== Gm5884, predicted pseudogene 5884 in Mus musculus ==

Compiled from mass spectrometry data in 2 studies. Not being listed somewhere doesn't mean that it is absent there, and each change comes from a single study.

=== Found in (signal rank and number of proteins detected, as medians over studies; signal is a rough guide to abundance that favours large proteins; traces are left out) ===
right atrium [rank 800 of 5500 (1 study)]
left atrium [rank 840 of 5500 (1 study)]
right ventricle [rank 1300 of 5100 (1 study)]

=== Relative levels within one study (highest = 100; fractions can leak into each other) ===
right atrium 100, left atrium 89, left ventricle 67, right ventricle 48

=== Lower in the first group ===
astrocytes cultured from postnatal cerebral cortex of C57BL/6J mice | EGF + bFGF vs bFGF alone (10-day culture) | 1.7× (n=4)

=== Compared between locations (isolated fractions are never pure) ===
heart tissue of mice | right atrium vs right ventricle | 2× higher (n=3)